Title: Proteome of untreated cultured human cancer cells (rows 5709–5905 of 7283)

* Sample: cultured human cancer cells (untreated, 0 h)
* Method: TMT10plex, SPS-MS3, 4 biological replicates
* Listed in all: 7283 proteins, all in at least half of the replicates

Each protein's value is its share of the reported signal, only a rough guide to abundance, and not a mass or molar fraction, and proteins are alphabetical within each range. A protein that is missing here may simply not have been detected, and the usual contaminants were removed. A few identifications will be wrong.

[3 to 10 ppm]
* ABAT [P80404]
* ABCA3 [Q99758]
* ABHD16A [O95870]
* ACTR5 [Q9H9F9]
* ACYP2 [P14621]
* AGTRAP [Q6RW13]
* AP5M1 [Q9H0R1]
* ARL6IP6 [Q8N6S5]
* ASAP3 [Q8TDY4]
* ASCC1 [Q8N9N2]
* ASXL2 [Q76L83]
* ATG14 [Q6ZNE5]
* ATP6AP1 [Q15904]
* ATXN3 [P54252]
* ATXN7L3 [Q14CW9]
* BAG1 [Q99933]
* BMP2K [Q9NSY1]
* BSDC1 [Q9NW68]
* C5orf22 [Q49AR2]
* CACUL1 [Q86Y37]
* CAMKK2 [Q96RR4]
* CCDC106 [Q9BWC9]
* CCHCR1 [Q8TD31]
* CCNE1 [P24864]
* CEMIP2 [Q9UHN6]
* CEP152 [O94986]
* CEP170B [Q9Y4F5]
* CEP72 [Q9P209]
* CHKA [P35790]
* COMMD2 [Q86X83]
* CYREN [Q9BWK5]
* DEPDC5 [O75140]
* DMWD [Q09019]
* DNA2 [P51530]
* DONSON [Q9NYP3]
* DYRK2 [Q92630]
* E2F3 [O00716]
* EAPP [Q56P03]
* EI24 [O14681]
* EMC10 [Q5UCC4]
* EMC3 [Q9P0I2]
* EPC2 [Q52LR7]
* ERVK3-1 [B3KNS4]
* FAM177A1 [Q8N128]
* FAM185A [Q8N0U4]
* FAM222B [Q8WU58]
* FAR1 [Q8WVX9]
* FBXL6 [Q8N531]
* FBXO28 [Q9NVF7]
* FBXO38 [Q6PIJ6]
* FBXO4 [Q9UKT5]
* FGF2 [P09038]
* FRMD8 [Q9BZ67]
* GFER [P55789]
* GGNBP2 [Q9H3C7]
* GINS2 [Q9Y248]
* GKAP1 [Q5VSY0]
* GPATCH2 [Q9NW75]
* GTF2H5 [Q6ZYL4]
* HCFC2 [Q9Y5Z7]
* HDAC5 [Q9UQL6]
* HECTD4 [Q9Y4D8]
* HIVEP1 [P15822]
* HJURP [Q8NCD3]
* HM13 [Q8TCT9]
* ICMT [O60725]
* IFT22 [Q9H7X7]
* INO80B [Q9C086]
* ISCA2 [Q86U28]
* ITFG2 [Q969R8]
* ITSN2 [Q9NZM3]
* JAK1 [P23458]
* JRK [O75564]
* KBTBD2 [Q8IY47]
* KCNAB2 [Q13303]
* KCTD18 [Q6PI47]
* KCTD5 [Q9NXV2]
* KDM5A [P29375]
* KHK [P50053]
* KIFAP3 [Q92845]
* KLF13 [Q9Y2Y9]
* LAMP2 [P13473]
* LRRC49 [Q8IUZ0]
* MACROD1 [Q9BQ69]
* MAD2L1BP [Q15013]
* MED11 [Q9P086]
* METTL9 [Q9H1A3]
* MICA [Q29983]
* MICAL1 [Q8TDZ2]
* MRM1 [Q6IN84]
* MROH1 [Q8NDA8]
* MTG2 [Q9H4K7]
* MTX3 [Q5HYI7]
* MXRA7 [P84157]
* MYLK [Q15746]
* NACC1 [Q96RE7]
* NAT14 [Q8WUY8]
* NECTIN2 [Q92692]
* NFYB [P25208]
* NOL4L [Q96MY1]
* NPC1 [O15118]
* NUDT14 [O95848]
* NXT2 [Q9NPJ8]
* OGFOD3 [Q6PK18]
* ORC5 [O43913]
* PAAT [Q9H8K7]
* PARS2 [Q7L3T8]
* PCIF1 [Q9H4Z3]
* PDCD2 [Q16342]
* PDP2 [Q9P2J9]
* PDZRN3 [Q9UPQ7]
* PI4K2B [Q8TCG2]
* PIK3C2B [O00750]
* PKD2 [Q13563]
* PLEKHO1 [Q53GL0]
* PPP1R12C [Q9BZL4]
* PPP1R14A [Q96A00]
* PPP4R3B [Q5MIZ7]
* PRDM10 [Q9NQV6]
* PSMB10 [P40306]
* PYGO1 [Q9Y3Y4]
* PYURF [Q96I23]
* RAB28 [P51157]
* RAB8B [Q92930]
* RAD54B [Q9Y620]
* RAP1A [P62834]
* RAVER2 [Q9HCJ3]
* RBM38 [Q9H0Z9]
* RETSAT [Q6NUM9]
* RFX1 [P22670]
* RGL2 [O15211]
* RGS12 [O14924]
* RHBDD3 [Q9Y3P4]
* RMI2 [Q96E14]
* RNF216 [Q9NWF9]
* RPP40 [O75818]
* RRM2B [Q7LG56]
* RUFY3 [Q7L099]
* RUSC2 [Q8N2Y8]
* SAMD11 [Q96NU1]
* SDR39U1 [Q9NRG7]
* SELENOK [Q9Y6D0]
* SERPINE2 [P07093]
* SGO1 [Q5FBB7]
* SH3BP1 [Q9Y3L3]
* SIVA1 [O15304]
* SIX3 [O95343]
* SNAI2 [O43623]
* SOCS2 [O14508]
* SPCS1 [Q9Y6A9]
* SPCS3 [P61009]
* SPRED1 [Q7Z699]
* STK36 [Q9NRP7]
* SULT1A1/SULT1A2 [P50225]
* TAX1BP3 [O14907]
* TBC1D22B [Q9NU19]
* TBCK [Q8TEA7]
* TIMP3 [P35625]
* TJP3 [O95049]
* TMEM214 [Q6NUQ4]
* TOPORS [Q9NS56]
* TRADD [Q15628]
* TRAM2 [Q15035]
* TRAPPC1 [Q9Y5R8]
* TRAPPC14 [Q8WVR3]
* TRIM21 [P19474]
* TRIM27 [P14373]
* TRIM3 [O75382]
* TRNAU1AP [Q9NX07]
* TRPM4 [Q8TD43]
* TSEN15 [Q8WW01]
* TTC14 [Q96N46]
* TYSND1 [Q2T9J0]
* UBE2J1 [Q9Y385]
* UBE3C [Q15386]
* USP32 [Q8NFA0]
* VANGL2 [Q9ULK5]
* VAV3 [Q9UKW4]
* VEZF1 [Q14119]
* WBP2 [Q969T9]
* WDR19 [Q8NEZ3]
* WRAP53 [Q9BUR4]
* XPR1 [Q9UBH6]
* XRCC3 [O43542]
* YPEL5 [P62699]
* YY1AP1 [Q9H869]
* ZBTB17 [Q13105]
* ZFAND2B [Q8WV99]
* ZFYVE1 [Q9HBF4]
* ZFYVE9 [O95405]
* ZIC1 [Q15915]
* ZNF335 [Q9H4Z2]
* ZNF407 [Q9C0G0]
* ZNF561 [Q8N587]
* ZSCAN21 [Q9Y5A6]
* ZSCAN26 [Q16670]
* ZYG11B [Q9C0D3]